## PE-Cer 16:1;O2/16:0

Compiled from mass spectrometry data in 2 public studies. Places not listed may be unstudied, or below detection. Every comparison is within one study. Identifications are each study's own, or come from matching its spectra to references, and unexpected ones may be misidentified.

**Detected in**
cultured cells (Trypanosoma brucei brucei) — 2 studies

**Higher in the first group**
MMV688279 (0.5 µM, 5 h) vs DMSO — cultured bloodstream-form Trypanosoma brucei brucei strain 427 cells — 1.6-fold (n=4)
MMV688776 (0.5 µM, 5 h) vs DMSO — cultured bloodstream-form Trypanosoma brucei brucei strain 427 cells — 1.7-fold (n=3)
MMV688796 (0.5 µM, 5 h) vs DMSO — cultured bloodstream-form Trypanosoma brucei brucei strain 427 cells — 1.8-fold (n=3)
MMV688797 (0.5 µM, 5 h) vs DMSO — cultured bloodstream-form Trypanosoma brucei brucei strain 427 cells — 1.7-fold (n=4)
MMV688958 (0.5 µM, 5 h) vs DMSO — cultured bloodstream-form Trypanosoma brucei brucei strain 427 cells — 1.7-fold (n=4)